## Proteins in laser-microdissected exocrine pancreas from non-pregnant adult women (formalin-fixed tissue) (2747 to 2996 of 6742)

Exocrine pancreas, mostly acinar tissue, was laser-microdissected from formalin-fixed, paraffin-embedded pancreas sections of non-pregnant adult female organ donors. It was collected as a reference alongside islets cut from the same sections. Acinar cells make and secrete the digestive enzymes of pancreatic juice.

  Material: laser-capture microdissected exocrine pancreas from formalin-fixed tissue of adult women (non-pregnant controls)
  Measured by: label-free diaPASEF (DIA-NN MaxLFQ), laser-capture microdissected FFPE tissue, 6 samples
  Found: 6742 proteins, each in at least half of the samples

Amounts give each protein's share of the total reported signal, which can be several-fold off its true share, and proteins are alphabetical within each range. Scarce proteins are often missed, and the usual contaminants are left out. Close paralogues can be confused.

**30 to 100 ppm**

| gene | accession | description |
| --- | --- | --- |
| AAK1 | Q2M2I8 | AP2-associated protein kinase 1 |
| AASS | Q9UDR5 | Alpha-aminoadipic semialdehyde synthase, mitochondrial |
| ACADL | P28330 | Long-chain specific acyl-CoA dehydrogenase, mitochondrial |
| ACTL6A | O96019 | Actin-like protein 6A |
| ADO | Q96SZ5 | 2-aminoethanethiol dioxygenase |
| AGFG1 | P52594 | Arf-GAP domain and FG repeat-containing protein 1 |
| AKAP12 | Q02952 | A-kinase anchor protein 12 |
| ALG11 | Q2TAA5 | GDP-Man:Man(3)GlcNAc(2)-PP-Dol alpha-1,2-mannosyltransferase |
| ANP32E | Q9BTT0 | Acidic leucine-rich nuclear phosphoprotein 32 family member E |
| ARAP1 | Q96P48 | Arf-GAP with Rho-GAP domain, ANK repeat and PH domain-containing protein 1 |
| ARGLU1 | Q9NWB6 | Arginine and glutamate-rich protein 1 |
| ARHGEF1 | Q92888 | Rho guanine nucleotide exchange factor 1 |
| ARHGEF10L | Q9HCE6 | Rho guanine nucleotide exchange factor 10-like protein |
| ARL6IP1 | Q15041 | ADP-ribosylation factor-like protein 6-interacting protein 1 |
| ARSD | P51689 | Arylsulfatase D |
| ASMTL | O95671 | Probable bifunctional dTTP/UTP pyrophosphatase/methyltransferase protein |
| ASPSCR1 | Q9BZE9 | Tether containing UBX domain for GLUT4 |
| ATP2B4 | P23634 | Plasma membrane calcium-transporting ATPase 4 |
| BABAM2 | Q9NXR7 | BRISC and BRCA1-A complex member 2 |
| BAZ1B | Q9UIG0 | Tyrosine-protein kinase BAZ1B |
| BCL2L13 | Q9BXK5 | Bcl-2-like protein 13 |
| BET1 | O15155 | BET1 homolog |
| BIRC6 | Q9NR09 | Dual E2 ubiquitin-conjugating enzyme/E3 ubiquitin-protein ligase BIRC6 |
| BORCS6 | Q96GS4 | BLOC-1-related complex subunit 6 |
| BROX | Q5VW32 | BRO1 domain-containing protein BROX |
| C11orf98 | E9PRG8 | Uncharacterized protein C11orf98 |
| C19orf53 | Q9UNZ5 | Leydig cell tumor 10 kDa protein homolog |
| CADM4 | Q8NFZ8 | Cell adhesion molecule 4 |
| CASP3 | P42574 | Caspase-3 |
| CASP7 | P55210 | Caspase-7 |
| CBFB | Q13951 | Core-binding factor subunit beta |
| CCNK | O75909 | Cyclin-K |
| CD2BP2 | O95400 | CD2 antigen cytoplasmic tail-binding protein 2 |
| CHERP | Q8IWX8 | Calcium homeostasis endoplasmic reticulum protein |
| CHMP6 | Q96FZ7 | Charged multivesicular body protein 6 |
| CKAP5 | Q14008 | Cytoskeleton-associated protein 5 |
| CLIC2 | O15247 | Chloride intracellular channel protein 2 |
| CLPB | Q9H078 | Mitochondrial disaggregase |
| CNN2 | Q99439 | Calponin-2 |
| CNPY3 | Q9BT09 | Protein canopy homolog 3 |
| COG1 | Q8WTW3 | Conserved oligomeric Golgi complex subunit 1 |
| COG4 | Q9H9E3 | Conserved oligomeric Golgi complex subunit 4 |
| COG7 | P83436 | Conserved oligomeric Golgi complex subunit 7 |
| COL12A1 | Q99715 | Collagen alpha-1(XII) chain |
| COMMD2 | Q86X83 | COMM domain-containing protein 2 |
| COMMD3 | Q9UBI1 | COMM domain-containing protein 3 |
| COMMD5 | Q9GZQ3 | COMM domain-containing protein 5 |
| COQ10B | Q9H8M1 | Coenzyme Q-binding protein COQ10 homolog B, mitochondrial |
| COQ5 | Q5HYK3 | 2-methoxy-6-polyprenyl-1,4-benzoquinol methylase, mitochondrial |
| CPE | P16870 | Carboxypeptidase E |
| CRACR2B | Q8N4Y2 | EF-hand calcium-binding domain-containing protein 4A |
| CRNKL1 | Q9BZJ0 | Crooked neck-like protein 1 |
| CSNK2A2 | P19784 | Casein kinase II subunit alpha' |
| CUTC | Q9NTM9 | Copper homeostasis protein cutC homolog |
| DAP3 | P51398 | Small ribosomal subunit protein mS29 |
| DCAF7 | P61962 | DDB1- and CUL4-associated factor 7 |
| DDB2 | Q92466 | DNA damage-binding protein 2 |
| DHRS3 | O75911 | Short-chain dehydrogenase/reductase 3 |
| DIP2B | Q9P265 | Disco-interacting protein 2 homolog B |
| DIS3 | Q9Y2L1 | Exosome complex exonuclease RRP44 |
| DNAJA3 | Q96EY1 | DnaJ homolog subfamily A member 3, mitochondrial |
| DNAJB1 | P25685 | DnaJ homolog subfamily B member 1 |
| DNAJC13 | O75165 | DnaJ homolog subfamily C member 13 |
| DNAJC19 | Q96DA6 | Mitochondrial import inner membrane translocase subunit TIM14 |
| DNAJC7 | Q99615 | DnaJ homolog subfamily C member 7 |
| DNM1 | Q05193 | Dynamin-1 |
| DPAGT1 | Q9H3H5 | UDP-N-acetylglucosamine--dolichyl-phosphate N-acetylglucosaminephosphotransferase |
| DPYD | Q12882 | Dihydropyrimidine dehydrogenase [NADP(+)] |
| DRAP1 | Q14919 | Dr1-associated corepressor |
| DTYMK | P23919 | Thymidylate kinase |
| EFR3A | Q14156 | Protein EFR3 homolog A |
| EIF2D | P41214 | Eukaryotic translation initiation factor 2D |
| EIF3M | Q7L2H7 | Eukaryotic translation initiation factor 3 subunit M |
| ENOSF1 | Q7L5Y1 | Mitochondrial enolase superfamily member 1 |
| EPPK1 | P58107 | Epiplakin |
| ERLIN1 | O75477 | Erlin-1 |
| EXOC6B | Q9Y2D4 | Exocyst complex component 6B |
| EXOSC2 | Q13868 | Exosome complex component RRP4 |
| FAM98B | Q52LJ0 | Protein FAM98B |
| FECH | P22830 | Ferrochelatase, mitochondrial |
| FEN1 | P39748 | Flap endonuclease 1 |
| FNTB | P49356 | Protein farnesyltransferase subunit beta |
| FOXK1 | P85037 | Forkhead box protein K1 |
| G3BP2 | Q9UN86 | Ras GTPase-activating protein-binding protein 2 |
| GALNT11 | Q8NCW6 | Polypeptide N-acetylgalactosaminyltransferase 11 |
| GGCT | O75223 | Gamma-glutamylcyclotransferase |
| GLIPR2 | Q9H4G4 | Golgi-associated plant pathogenesis-related protein 1 |
| GNAI1 | P63096 | Guanine nucleotide-binding protein G(i) subunit alpha-1 |
| GOLGA4 | Q13439 | Golgin subfamily A member 4 |
| GOLGA8O/GOLGA8N/GOLGA8Q | A6NCC3 | Golgin subfamily A member 8O |
| GOLM2 | Q6P4E1 | Protein GOLM2 |
| GPNMB | Q14956 | Transmembrane glycoprotein NMB |
| GRB14 | Q14449 | Growth factor receptor-bound protein 14 |
| GRSF1 | Q12849 | G-rich sequence factor 1 |
| GSTA4 | O15217 | Glutathione S-transferase A4 |
| GTF2B | Q00403 | Transcription initiation factor IIB |
| GTPBP1 | O00178 | GTP-binding protein 1 |
| HAX1 | O00165 | HCLS1-associated protein X-1 |
| HBS1L | Q9Y450 | HBS1-like protein |
| HCLS1 | P14317 | Hematopoietic lineage cell-specific protein |
| HMGB3 | O15347 | High mobility group protein B3 |
| HNF1B | P35680 | Hepatocyte nuclear factor 1-beta |
| HOOK1 | Q9UJC3 | Protein Hook homolog 1 |
| HTATSF1 | O43719 | 17S U2 SnRNP complex component HTATSF1 |
| IGKV3-15 | P01624 | Immunoglobulin kappa variable 3-15 |
| IMPDH1 | P20839 | Inosine-5'-monophosphate dehydrogenase 1 |
| INPP1 | P49441 | Inositol polyphosphate 1-phosphatase |
| ITGA5 | P08648 | Integrin alpha-5 |
| ITSN2 | Q9NZM3 | Intersectin-2 |
| KANK4 | Q5T7N3 | KN motif and ankyrin repeat domain-containing protein 4 |
| KDELR2 | P33947 | ER lumen protein-retaining receptor 2 |
| KIF2A | O00139 | Kinesin-like protein KIF2A |
| KSR1 | Q8IVT5 | Kinase suppressor of Ras 1 |
| LANCL2 | Q9NS86 | LanC-like protein 2 |
| LIG3 | P49916 | DNA ligase 3 |
| LRRC57 | Q8N9N7 | Leucine-rich repeat-containing protein 57 |
| LSG1 | Q9H089 | Large subunit GTPase 1 homolog |
| LSM14A | Q8ND56 | Protein LSM14 homolog A |
| LSM2 | Q9Y333 | U6 snRNA-associated Sm-like protein LSm2 |
| LZIC | Q8WZA0 | Protein LZIC |
| MAN2B1 | O00754 | Lysosomal alpha-mannosidase |
| MAP1S | Q66K74 | Microtubule-associated protein 1S |
| MAP2K2 | P36507 | Dual specificity mitogen-activated protein kinase kinase 2 |
| MAP2K3 | P46734 | Dual specificity mitogen-activated protein kinase kinase 3 |
| MFAP1 | P55081 | Microfibrillar-associated protein 1 |
| MINDY1 | Q8N5J2 | Ubiquitin carboxyl-terminal hydrolase MINDY-1 |
| MKRN2 | Q9H000 | E3 ubiquitin-protein ligase makorin-2 |
| MPRIP | Q6WCQ1 | Myosin phosphatase Rho-interacting protein |
| MRPL13 | Q9BYD1 | Large ribosomal subunit protein uL13m |
| MRPL15 | Q9P015 | Large ribosomal subunit protein uL15m |
| MRPL18 | Q9H0U6 | Large ribosomal subunit protein uL18m |
| MRPL37 | Q9BZE1 | Large ribosomal subunit protein mL37 |
| MRPS24 | Q96EL2 | Small ribosomal subunit protein uS3m |
| MRPS26 | Q9BYN8 | Small ribosomal subunit protein mS26 |
| MRPS31 | Q92665 | Small ribosomal subunit protein mS31 |
| MRPS9 | P82933 | Small ribosomal subunit protein uS9m |
| MSH2 | P43246 | DNA mismatch repair protein Msh2 |
| MSI2 | Q96DH6 | RNA-binding protein Musashi homolog 2 |
| MSMO1 | Q15800 | Methylsterol monooxygenase 1 |
| MT-ND1 | P03886 | NADH-ubiquinone oxidoreductase chain 1 |
| MYLK | Q15746 | Myosin light chain kinase, smooth muscle |
| NAA50 | Q9GZZ1 | N-alpha-acetyltransferase 50 |
| NAPG | Q99747 | Gamma-soluble NSF attachment protein |
| NDUFA11 | Q86Y39 | NADH dehydrogenase [ubiquinone] 1 alpha subcomplex subunit 11 |
| NDUFB5 | O43674 | NADH dehydrogenase [ubiquinone] 1 beta subcomplex subunit 5, mitochondrial |
| NELFE | P18615 | Negative elongation factor E |
| NEMF | O60524 | Ribosome quality control complex subunit NEMF |
| NFKB2 | Q00653 | Nuclear factor NF-kappa-B p100 subunit |
| NFYB | P25208 | Nuclear transcription factor Y subunit beta |
| NHERF2 | Q15599 | Na(+)/H(+) exchange regulatory cofactor NHE-RF2 |
| NT5C2 | P49902 | Cytosolic purine 5'-nucleotidase |
| NT5E | P21589 | 5'-nucleotidase |
| NUDT12 | Q9BQG2 | NAD-capped RNA hydrolase NUDT12 |
| NUDT14 | O95848 | Uridine diphosphate glucose pyrophosphatase NUDT14 |
| NUDT16 | Q96DE0 | U8 snoRNA-decapping enzyme |
| NUDT3 | O95989 | Diphosphoinositol polyphosphate phosphohydrolase 1 |
| NUP133 | Q8WUM0 | Nuclear pore complex protein Nup133 |
| NUP205 | Q92621 | Nuclear pore complex protein Nup205 |
| NUP85 | Q9BW27 | Nuclear pore complex protein Nup85 |
| OPA1 | O60313 | Dynamin-like GTPase OPA1, mitochondrial |
| OPA3 | Q9H6K4 | Optic atrophy 3 protein |
| OXA1L | Q15070 | Mitochondrial inner membrane protein OXA1L |
| PAK1IP1 | Q9NWT1 | p21-activated protein kinase-interacting protein 1 |
| PARP12 | Q9H0J9 | Protein mono-ADP-ribosyltransferase PARP12 |
| PARS2 | Q7L3T8 | Probable proline--tRNA ligase, mitochondrial |
| PCYOX1L | Q8NBM8 | Prenylcysteine oxidase 1-like |
| PDCD11 | Q14690 | Protein RRP5 homolog |
| PDF | Q9HBH1 | Peptide deformylase, mitochondrial |
| PDLIM7 | Q9NR12 | PDZ and LIM domain protein 7 |
| PDP1 | Q9P0J1 | [Pyruvate dehydrogenase [acetyl-transferring]]-phosphatase 1, mitochondrial |
| PELP1 | Q8IZL8 | Proline-, glutamic acid- and leucine-rich protein 1 |
| PFDN5 | Q99471 | Prefoldin subunit 5 |
| PGAM5 | Q96HS1 | Serine/threonine-protein phosphatase PGAM5, mitochondrial |
| PHKB | Q93100 | Phosphorylase b kinase regulatory subunit beta |
| PI4KA | P42356 | Phosphatidylinositol 4-kinase alpha |
| PIGO | Q8TEQ8 | GPI ethanolamine phosphate transferase 3, catalytic subunit |
| PKP4 | Q99569 | Plakophilin-4 |
| PLEKHA7 | Q6IQ23 | Pleckstrin homology domain-containing family A member 7 |
| PMPCB | O75439 | Mitochondrial-processing peptidase subunit beta |
| PNKP | Q96T60 | Bifunctional polynucleotide phosphatase/kinase |
| POGLUT1 | Q8NBL1 | Protein O-glucosyltransferase 1 |
| PON2 | Q15165 | Serum paraoxonase/arylesterase 2 |
| PPP1R13L | Q8WUF5 | RelA-associated inhibitor |
| PPP5C | P53041 | Serine/threonine-protein phosphatase 5 |
| PRKCA | P17252 | Protein kinase C alpha type |
| PRPF38B | Q5VTL8 | Pre-mRNA-splicing factor 38B |
| PSIP1 | O75475 | PC4 and SFRS1-interacting protein |
| PSMG1 | O95456 | Proteasome assembly chaperone 1 |
| PTGR2 | Q8N8N7 | Prostaglandin reductase 2 |
| PUDP | Q08623 | Pseudouridine-5'-phosphatase |
| PYCR2 | Q96C36 | Pyrroline-5-carboxylate reductase 2 |
| RAP1GAP | P47736 | Rap1 GTPase-activating protein 1 |
| RAP1GDS1 | P52306 | Rap1 GTPase-GDP dissociation stimulator 1 |
| RBMXL1 | Q96E39 | RNA binding motif protein, X-linked-like-1 |
| RELN | P78509 | Reelin |
| REXO2 | Q9Y3B8 | Oligoribonuclease, mitochondrial |
| RFC4 | P35249 | Replication factor C subunit 4 |
| RNASEH2C | Q8TDP1 | Ribonuclease H2 subunit C |
| RRAGC | Q9HB90 | Ras-related GTP-binding protein C |
| RRM2B | Q7LG56 | Ribonucleoside-diphosphate reductase subunit M2 B |
| RRP1 | P56182 | Ribosomal RNA processing protein 1 homolog A |
| SCD5 | Q86SK9 | Stearoyl-CoA desaturase 5 |
| SDCBP | O00560 | Syntenin-1 |
| SDHC | Q99643 | Succinate dehydrogenase cytochrome b560 subunit, mitochondrial |
| SEC16B | Q96JE7 | Protein transport protein Sec16B |
| SETMAR | Q53H47 | Histone-lysine N-methyltransferase SETMAR |
| SGSM3 | Q96HU1 | Small G protein signaling modulator 3 |
| SH3PXD2B | A1X283 | SH3 and PX domain-containing protein 2B |
| SLC25A12 | O75746 | Electrogenic aspartate/glutamate antiporter SLC25A12, mitochondrial |
| SLC37A4 | O43826 | Glucose-6-phosphate exchanger SLC37A4 |
| SLC39A7 | Q92504 | Zinc transporter SLC39A7 |
| SMARCA2 | P51531 | SWI/SNF-related matrix-associated actin-dependent regulator of chromatin subfamily A member 2 |
| SMARCB1 | Q12824 | SWI/SNF-related matrix-associated actin-dependent regulator of chromatin subfamily B member 1 |
| SMIM20 | Q8N5G0 | Small integral membrane protein 20 |
| SNRPC | P09234 | U1 small nuclear ribonucleoprotein C |
| SORBS1 | Q9BX66 | Sorbin and SH3 domain-containing protein 1 |
| SORBS3 | O60504 | Vinexin |
| SPINT2 | O43291 | Kunitz-type protease inhibitor 2 |
| STAB1 | Q9NY15 | Stabilin-1 |
| STX17 | P56962 | Syntaxin-17 |
| STX8 | Q9UNK0 | Syntaxin-8 |
| SURF1 | Q15526 | Surfeit locus protein 1 |
| SYNPO | Q8N3V7 | Synaptopodin |
| TBC1D22A | Q8WUA7 | TBC1 domain family member 22A |
| TBCB | Q99426 | Tubulin-folding cofactor B |
| TCEAL6 | Q6IPX3 | Transcription elongation factor A protein-like 6 |
| TCOF1 | Q13428 | Treacle protein |
| TESC | Q96BS2 | Calcineurin B homologous protein 3 |
| TFRC | P02786 | Transferrin receptor protein 1 |
| TIA1 | P31483 | Cytotoxic granule associated RNA binding protein TIA1 |
| TMED3 | Q9Y3Q3 | Transmembrane emp24 domain-containing protein 3 |
| TMT1B | Q6UX53 | Thiol S-methyltransferase TMT1B |
| TNC | P24821 | Tenascin |
| TNXB | P22105 | Tenascin-X |
| TOM1 | O60784 | Target of Myb1 membrane trafficking protein |
| TOM1L2 | Q6ZVM7 | TOM1-like protein 2 |
| TOMM22 | Q9NS69 | Mitochondrial import receptor subunit TOM22 homolog |
| TPP2 | P29144 | Tripeptidyl-peptidase 2 |
| TRIM2 | Q9C040 | Tripartite motif-containing protein 2 |
| TRIM56 | Q9BRZ2 | E3 ubiquitin-protein ligase TRIM56 |
| TRIP11 | Q15643 | Thyroid receptor-interacting protein 11 |
| TRNT1 | Q96Q11 | CCA tRNA nucleotidyltransferase 1, mitochondrial |
| TXNDC12 | O95881 | Thioredoxin domain-containing protein 12 |
| UBE2E1/UBE2E3/UBE2E2 | P51965 | Ubiquitin-conjugating enzyme E2 E1 |
| USP47 | Q96K76 | Ubiquitin carboxyl-terminal hydrolase 47 |
| VAMP7 | P51809 | Vesicle-associated membrane protein 7 |
| WASHC5 | Q12768 | WASH complex subunit 5 |
| WIPF2 | Q8TF74 | WAS/WASL-interacting protein family member 2 |
| ZFR | Q96KR1 | Zinc finger RNA-binding protein |
| ZMYM2 | Q9UBW7 | Zinc finger MYM-type protein 2 |